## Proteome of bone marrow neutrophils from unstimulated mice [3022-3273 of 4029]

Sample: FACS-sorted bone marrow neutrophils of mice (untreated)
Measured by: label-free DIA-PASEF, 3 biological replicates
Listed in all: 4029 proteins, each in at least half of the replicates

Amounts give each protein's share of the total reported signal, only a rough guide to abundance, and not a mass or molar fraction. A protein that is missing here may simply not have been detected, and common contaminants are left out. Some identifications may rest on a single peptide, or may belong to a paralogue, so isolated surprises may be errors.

3022. B4galnt2 Beta-1,4 N-acetylgalactosaminyltransferase 2 — 22 ppm, detected in 2 of 3
3023. Dnttip1 Deoxynucleotidyltransferase terminal-interacting protein 1 — 22 ppm
3024. Usp3 Ubiquitin carboxyl-terminal hydrolase 3 — 22 ppm
3025. Mtx1 Metaxin-1 — 22 ppm
3026. Wtap Pre-mRNA-splicing regulator WTAP — 22 ppm
3027. Efl1 Elongation factor-like GTPase 1 — 22 ppm
3028. Urod Uroporphyrinogen decarboxylase — 22 ppm
3029. Rbm26 RNA-binding protein 26 — 22 ppm
3030. Isg15 Ubiquitin-like protein ISG15 — 22 ppm
3031. Pnpla7 Patatin-like phospholipase domain-containing protein 7 — 22 ppm
3032. Hebp1 Heme-binding protein 1 — 22 ppm
3033. Chtop Chromatin target of PRMT1 protein — 22 ppm
3034. Inip SOSS complex subunit C — 22 ppm
3035. Tbc1d8 TBC1 domain family member 8 — 22 ppm
3036. Cd38 ADP-ribosyl cyclase/cyclic ADP-ribose hydrolase 1 — 22 ppm, detected in 2 of 3
3037. Isoc2a Isochorismatase domain-containing protein 2A — 22 ppm
3038. Mon2 Protein MON2 homolog — 22 ppm
3039. Ndufb7 NADH dehydrogenase [ubiquinone] 1 beta subcomplex subunit 7 — 22 ppm
3040. Mgat1 Alpha-1,3-mannosyl-glycoprotein 2-beta-N-acetylglucosaminyltransferase — 22 ppm
3041. Brcc3 Lys-63-specific deubiquitinase BRCC36 — 22 ppm
3042. Rnmt mRNA cap guanine-N(7) methyltransferase — 22 ppm
3043. Ptgr2 Prostaglandin reductase 2 — 22 ppm
3044. Nolc1 Nucleolar and coiled-body phosphoprotein 1 — 22 ppm
3045. Dhx58 ATP-dependent RNA helicase DHX58 — 22 ppm
3046. Nin Ninein — 22 ppm
3047. Psmg1 Proteasome assembly chaperone 1 — 22 ppm
3048. Scamp1 Secretory carrier-associated membrane protein 1 — 22 ppm
3049. Rnf40 E3 ubiquitin-protein ligase BRE1B — 22 ppm
3050. Cant1 Soluble calcium-activated nucleotidase 1 — 22 ppm
3051. Mix23 Protein MIX23 — 22 ppm
3052. Bcs1l Mitochondrial chaperone BCS1 — 22 ppm
3053. Prrc1 Protein PRRC1 — 22 ppm
3054. Fcho2 F-BAR domain only protein 2 — 22 ppm
3055. Cltb Clathrin light chain B — 22 ppm
3056. Btf3 Transcription factor BTF3 — 22 ppm
3057. Cul1 Cullin-1 — 22 ppm
3058. Dcakd Dephospho-CoA kinase domain-containing protein — 22 ppm
3059. Cc2d1b Coiled-coil and C2 domain-containing protein 1B — 22 ppm
3060. Rap2a Ras-related protein Rap-2a — 22 ppm
3061. Ptges2 Prostaglandin E synthase 2 — 22 ppm
3062. Gvin1 Interferon-induced very large GTPase 1 — 22 ppm
3063. Adrm1 Proteasomal ubiquitin receptor ADRM1 — 22 ppm
3064. Afg3l2 Mitochondrial inner membrane m-AAA protease component AFG3L2 — 22 ppm
3065. Tagln3 Transgelin-3 — 22 ppm
3066. Prr14 Proline-rich protein 14 — 22 ppm
3067. Slc30a7 Zinc transporter 7 — 22 ppm
3068. Ksr1 Kinase suppressor of Ras 1 — 22 ppm
3069. Ufl1 E3 UFM1-protein ligase 1 — 22 ppm
3070. Gapt Protein GAPT — 22 ppm
3071. Arg1 Arginase-1 — 22 ppm, detected in 2 of 3
3072. Ndufa7 NADH dehydrogenase [ubiquinone] 1 alpha subcomplex subunit 7 — 21 ppm, detected in 2 of 3
3073. Abcb8 Mitochondrial potassium channel ATP-binding subunit — 21 ppm
3074. Hectd3 E3 ubiquitin-protein ligase HECTD3 — 21 ppm
3075. Vipas39 Spermatogenesis-defective protein 39 homolog — 21 ppm
3076. Hmgn2 Non-histone chromosomal protein HMG-17 — 21 ppm
3077. Pnpt1 Polyribonucleotide nucleotidyltransferase 1, mitochondrial — 21 ppm
3078. Slc25a10 Mitochondrial dicarboxylate carrier — 21 ppm
3079. Glmp Glycosylated lysosomal membrane protein — 21 ppm
3080. Rnaseh2a Ribonuclease H2 subunit A — 21 ppm
3081. Plcb3 1-phosphatidylinositol 4,5-bisphosphate phosphodiesterase beta-3 — 21 ppm
3082. Oasl2 2'-5'-oligoadenylate synthase-like protein 2 — 21 ppm
3083. Mmut Methylmalonyl-CoA mutase, mitochondrial — 21 ppm
3084. Ppp2r1b Serine/threonine-protein phosphatase 2A 65 kDa regulatory subunit A beta isoform — 21 ppm
3085. Dennd11 DENN domain-containing protein 11 — 21 ppm
3086. Mier1 Mesoderm induction early response protein 1 — 21 ppm
3087. Lbh Protein LBH — 21 ppm
3088. Exoc8 Exocyst complex component 8 — 21 ppm
3089. Rps15 Small ribosomal subunit protein uS19 — 21 ppm
3090. Tox4 TOX high mobility group box family member 4 — 21 ppm
3091. Ubqln2 Ubiquilin-2 — 21 ppm
3092. Isg20 Interferon-stimulated gene 20 kDa protein — 21 ppm
3093. Colgalt1 Procollagen galactosyltransferase 1 — 21 ppm
3094. Lpp Lipoma-preferred partner homolog — 21 ppm
3095. Ubr5 E3 ubiquitin-protein ligase UBR5 — 21 ppm
3096. Rasgrp4 RAS guanyl-releasing protein 4 — 21 ppm
3097. Gmeb2 Glucocorticoid modulatory element-binding protein 2 — 21 ppm
3098. Sike1 Suppressor of IKBKE 1 — 21 ppm
3099. Mfap1a/Mfap1b Microfibrillar-associated protein 1A — 21 ppm
3100. Nfam1 NFAT activation molecule 1 — 21 ppm
3101. Pym1 Partner of Y14 and mago — 21 ppm
3102. Vwa8 von Willebrand factor A domain-containing protein 8 — 21 ppm
3103. Ncaph Condensin complex subunit 2 — 21 ppm
3104. Tubgcp4 Gamma-tubulin complex component 4 — 21 ppm, detected in 2 of 3
3105. Fam114a2 Protein FAM114A2 — 21 ppm
3106. Hsdl2 Hydroxysteroid dehydrogenase-like protein 2 — 21 ppm
3107. Rad50 DNA repair protein RAD50 — 21 ppm
3108. Pts 6-pyruvoyl tetrahydrobiopterin synthase — 21 ppm
3109. Ppil3 Peptidyl-prolyl cis-trans isomerase-like 3 — 21 ppm
3110. Dido1 Death-inducer obliterator 1 — 21 ppm
3111. Parva Alpha-parvin — 21 ppm
3112. Gcc1 GRIP and coiled-coil domain-containing protein 1 — 21 ppm
3113. Chmp6 Charged multivesicular body protein 6 — 21 ppm
3114. Ilkap Integrin-linked kinase-associated serine/threonine phosphatase 2C — 21 ppm
3115. Zfp36l2 mRNA decay activator protein ZFP36L2 — 21 ppm
3116. Polr1c DNA-directed RNA polymerases I and III subunit RPAC1 — 21 ppm
3117. Cep350 Centrosome-associated protein 350 — 21 ppm
3118. Pla2g15 Lysosomal phospholipase A and acyltransferase — 21 ppm
3119. Mtor Serine/threonine-protein kinase mTOR — 21 ppm
3120. Cln5 Bis(monoacylglycero)phosphate synthase CLN5 — 21 ppm
3121. Lactb2 Endoribonuclease LACTB2 — 20 ppm
3122. Wdr11 WD repeat-containing protein 11 — 20 ppm
3123. Exo5 Exonuclease V — 20 ppm
3124. Agk Acylglycerol kinase, mitochondrial — 20 ppm
3125. Ceacam2 Cell adhesion molecule CEACAM2 — 20 ppm
3126. Tmem87a Transmembrane protein 87A — 20 ppm
3127. Tgfb1 Transforming growth factor beta-1 proprotein — 20 ppm
3128. Ndel1 Nuclear distribution protein nudE-like 1 — 20 ppm
3129. Pten Phosphatidylinositol 3,4,5-trisphosphate 3-phosphatase and dual-specificity protein phosphatase PTEN — 20 ppm
3130. Atp6v0a2 V-type proton ATPase 116 kDa subunit a 2 — 20 ppm
3131. Abcf3 ATP-binding cassette sub-family F member 3 — 20 ppm
3132. Eml5 Echinoderm microtubule-associated protein-like 5 — 20 ppm, detected in 2 of 3
3133. Cpa3 Mast cell carboxypeptidase A — 20 ppm, detected in 2 of 3
3134. Fut8 Alpha-(1,6)-fucosyltransferase — 20 ppm
3135. Gpx3 Glutathione peroxidase 3 — 20 ppm
3136. Ttc7b Tetratricopeptide repeat protein 7B — 20 ppm
3137. Nmi N-myc-interactor — 20 ppm
3138. Shcbp1 SHC SH2 domain-binding protein 1 — 20 ppm
3139. Cbr1 Carbonyl reductase [NADPH] 1 — 20 ppm
3140. Qsox2 Sulfhydryl oxidase 2 — 20 ppm, detected in 2 of 3
3141. Ak4 Adenylate kinase 4, mitochondrial — 20 ppm
3142. Actr10 Actin-related protein 10 — 20 ppm
3143. Smpd2 Sphingomyelin phosphodiesterase 2 — 20 ppm
3144. Tma16 Translation machinery-associated protein 16 — 20 ppm
3145. Cpeb4 Cytoplasmic polyadenylation element-binding protein 4 — 20 ppm
3146. Ppp4r2 Serine/threonine-protein phosphatase 4 regulatory subunit 2 — 20 ppm
3147. Tbc1d2b TBC1 domain family member 2B — 20 ppm
3148. Mcam Cell surface glycoprotein MUC18 — 20 ppm
3149. Eif4enif1 Eukaryotic translation initiation factor 4E transporter — 20 ppm
3150. Cyb5r1 NADH-cytochrome b5 reductase 1 — 20 ppm
3151. Pmpcb Mitochondrial-processing peptidase subunit beta — 20 ppm
3152. Sltm SAFB-like transcription modulator — 20 ppm
3153. Sorbs2 Sorbin and SH3 domain-containing protein 2 — 20 ppm
3154. Zfyve1 Zinc finger FYVE domain-containing protein 1 — 20 ppm
3155. Pofut1 GDP-fucose protein O-fucosyltransferase 1 — 20 ppm
3156. Prodh Proline dehydrogenase 1, mitochondrial — 20 ppm
3157. Ncapg2 Condensin-2 complex subunit G2 — 20 ppm
3158. Mapk7 Mitogen-activated protein kinase 7 — 20 ppm
3159. Naip2 Baculoviral IAP repeat-containing protein 1b — 20 ppm
3160. Abcc4 ATP-binding cassette sub-family C member 4 — 20 ppm
3161. Eif2d Eukaryotic translation initiation factor 2D — 20 ppm
3162. Exoc4 Exocyst complex component 4 — 20 ppm
3163. Acbd5 Acyl-CoA-binding domain-containing protein 5 — 20 ppm
3164. Scrib Protein scribble homolog — 20 ppm
3165. Supt6h Transcription elongation factor SPT6 — 20 ppm
3166. Gss Glutathione synthetase — 20 ppm
3167. Abhd14b Putative protein-lysine deacylase ABHD14B — 20 ppm
3168. H2-Q10 H-2 class I histocompatibility antigen, Q10 alpha chain — 20 ppm
3169. Wdr33 pre-mRNA 3' end processing protein WDR33 — 20 ppm, detected in 2 of 3
3170. Psd4 PH and SEC7 domain-containing protein 4 — 20 ppm
3171. Abraxas2 BRISC complex subunit Abraxas 2 — 20 ppm
3172. Plxnb2 Plexin-B2 — 20 ppm
3173. Rabgap1 Rab GTPase-activating protein 1 — 20 ppm
3174. Ikbkg NF-kappa-B essential modulator — 20 ppm
3175. Ppp1r11 E3 ubiquitin-protein ligase PPP1R11 — 20 ppm
3176. Vps13c Intermembrane lipid transfer protein VPS13C — 20 ppm
3177. Dtx3l E3 ubiquitin-protein ligase DTX3L — 20 ppm
3178. Mff Mitochondrial fission factor — 20 ppm
3179. Ndufa5 NADH dehydrogenase [ubiquinone] 1 alpha subcomplex subunit 5 — 20 ppm
3180. Ciapin1 Anamorsin — 19 ppm
3181. Ints1 Integrator complex subunit 1 — 19 ppm
3182. Ubash3a Ubiquitin-associated and SH3 domain-containing protein A — 19 ppm
3183. Slc2a6 Solute carrier family 2, facilitated glucose transporter member 6 — 19 ppm
3184. Bgn Biglycan — 19 ppm
3185. Isoc1 Isochorismatase domain-containing protein 1 — 19 ppm
3186. Kntc1 Kinetochore-associated protein 1 — 19 ppm
3187. Prex1 Phosphatidylinositol 3,4,5-trisphosphate-dependent Rac exchanger 1 protein — 19 ppm
3188. Tapt1 Transmembrane anterior posterior transformation protein 1 — 19 ppm
3189. Ptpn9 Tyrosine-protein phosphatase non-receptor type 9 — 19 ppm, detected in 2 of 3
3190. Ipo9 Importin-9 — 19 ppm
3191. Tcp11l2 T-complex protein 11-like protein 2 — 19 ppm
3192. C1galt1 Glycoprotein-N-acetylgalactosamine 3-beta-galactosyltransferase 1 — 19 ppm
3193. Znf512 Zinc finger protein 512 — 19 ppm
3194. Mug1 Murinoglobulin-1 — 19 ppm
3195. Dbn1 Drebrin — 19 ppm
3196. Wdr82 WD repeat-containing protein 82 — 19 ppm
3197. Igf2bp2 Insulin-like growth factor 2 mRNA-binding protein 2 — 19 ppm
3198. Khnyn Protein KHNYN — 19 ppm
3199. Dhrs7b Dehydrogenase/reductase SDR family member 7B — 19 ppm
3200. Ccdc25 Coiled-coil domain-containing protein 25 — 19 ppm
3201. Cnnm3 Metal transporter CNNM3 — 19 ppm
3202. Golph3l Golgi phosphoprotein 3-like — 19 ppm
3203. Sytl1 Synaptotagmin-like protein 1 — 19 ppm
3204. Polr2j DNA-directed RNA polymerase II subunit RPB11 — 19 ppm
3205. Ogfr Opioid growth factor receptor — 19 ppm
3206. Kgd4 Alpha-ketoglutarate dehydrogenase component 4 — 19 ppm
3207. Map3k20 Mitogen-activated protein kinase kinase kinase 20 — 19 ppm
3208. Nubp2 Cytosolic Fe-S cluster assembly factor NUBP2 — 19 ppm
3209. Hycc1 Hyccin — 19 ppm
3210. Vps39 Vam6/Vps39-like protein — 19 ppm
3211. Aldh7a1 Alpha-aminoadipic semialdehyde dehydrogenase — 19 ppm
3212. Armc10 Armadillo repeat-containing protein 10 — 19 ppm
3213. Naa50 N-alpha-acetyltransferase 50 — 19 ppm
3214. Nudt16l1 Tudor-interacting repair regulator protein — 19 ppm
3215. Brox BRO1 domain-containing protein BROX — 19 ppm
3216. Akr1b8 Aldose reductase-related protein 2 — 19 ppm
3217. Lman2l VIP36-like protein — 19 ppm
3218. Zc3h14 Zinc finger CCCH domain-containing protein 14 — 19 ppm
3219. Golm1 Golgi membrane protein 1 — 19 ppm
3220. Washc2 WASH complex subunit 2 — 19 ppm
3221. Chrac1 Chromatin accessibility complex protein 1 — 19 ppm
3222. Wdr37 WD repeat-containing protein 37 — 19 ppm
3223. Gnpda1 Glucosamine-6-phosphate deaminase 1 — 19 ppm
3224. Mcfd2 Multiple coagulation factor deficiency protein 2 homolog — 19 ppm
3225. Comtd1 Catechol O-methyltransferase domain-containing protein 1 — 19 ppm
3226. Vps51 Vacuolar protein sorting-associated protein 51 homolog — 19 ppm
3227. Xpot Exportin-T — 19 ppm, detected in 2 of 3
3228. Dock10 Dedicator of cytokinesis protein 10 — 19 ppm
3229. Cd33 Myeloid cell surface antigen CD33 — 19 ppm
3230. Psmb5 Proteasome subunit beta type-5 — 19 ppm
3231. Pip4k2c Phosphatidylinositol 5-phosphate 4-kinase type-2 gamma — 19 ppm
3232. Bag2 BAG family molecular chaperone regulator 2 — 19 ppm
3233. Otud6b Deubiquitinase OTUD6B — 19 ppm
3234. Ctdnep1 CTD nuclear envelope phosphatase 1 — 19 ppm, detected in 2 of 3
3235. Naa40 N-alpha-acetyltransferase 40 — 19 ppm
3236. Actr1b Beta-centractin — 19 ppm, detected in 2 of 3
3237. Ikbke Inhibitor of nuclear factor kappa-B kinase subunit epsilon — 19 ppm
3238. Atp2c1 Calcium-transporting ATPase type 2C member 1 — 19 ppm
3239. Nelfb Negative elongation factor B — 19 ppm
3240. Rab29 Ras-related protein Rab-7L1 — 18 ppm, detected in 2 of 3
3241. Kpna4 Importin subunit alpha-3 — 18 ppm
3242. Ppp2r2d Serine/threonine-protein phosphatase 2A 55 kDa regulatory subunit B delta isoform — 18 ppm
3243. Lonp2 Lon protease homolog 2, peroxisomal — 18 ppm
3244. Wdr64 WD repeat-containing protein 64 — 18 ppm, detected in 2 of 3
3245. Tfip11 Tuftelin-interacting protein 11 — 18 ppm
3246. Tmem19 Transmembrane protein 19 — 18 ppm
3247. Fermt2 Fermitin family homolog 2 — 18 ppm
3248. Galnt7 N-acetylgalactosaminyltransferase 7 — 18 ppm
3249. Pgs1 CDP-diacylglycerol--glycerol-3-phosphate 3-phosphatidyltransferase, mitochondrial — 18 ppm
3250. Mecp2 Methyl-CpG-binding protein 2 — 18 ppm
3251. Srd5a3 Polyprenal reductase — 18 ppm
3252. Rnf31 E3 ubiquitin-protein ligase RNF31 — 18 ppm
3253. Tuba3a Tubulin alpha-3 chain — 18 ppm
3254. Etv6 Transcription factor ETV6 — 18 ppm
3255. Abhd12 Lysophosphatidylserine lipase ABHD12 — 18 ppm
3256. Ndufc2 NADH dehydrogenase [ubiquinone] 1 subunit C2 — 18 ppm
3257. Rhob Rho-related GTP-binding protein RhoB — 18 ppm
3258. Znf516 Zinc finger protein 516 — 18 ppm
3259. Htt Huntingtin — 18 ppm
3260. Papss1 Bifunctional 3'-phosphoadenosine 5'-phosphosulfate synthase 1 — 18 ppm, detected in 2 of 3
3261. Bet1 BET1 homolog — 18 ppm
3262. Mrpl28 Large ribosomal subunit protein bL28m — 18 ppm, detected in 2 of 3
3263. Ndufb11 NADH dehydrogenase [ubiquinone] 1 beta subcomplex subunit 11, mitochondrial — 18 ppm
3264. Tax1bp1 Tax1-binding protein 1 homolog — 18 ppm
3265. Vmp1 Vacuole membrane protein 1 — 18 ppm
3266. Myef2 Myelin expression factor 2 — 18 ppm
3267. Irf3 Interferon regulatory factor 3 — 18 ppm
3268. Clasp1 CLIP-associating protein 1 — 18 ppm
3269. Micos13 MICOS complex subunit MIC13 — 18 ppm, detected in 2 of 3
3270. Gnpat Dihydroxyacetone phosphate acyltransferase — 18 ppm
3271. Gskip GSK3B-interacting protein — 18 ppm
3272. Thap11 THAP domain-containing protein 11 — 18 ppm
3273. Mettl3 N(6)-adenosine-methyltransferase catalytic subunit METTL3 — 18 ppm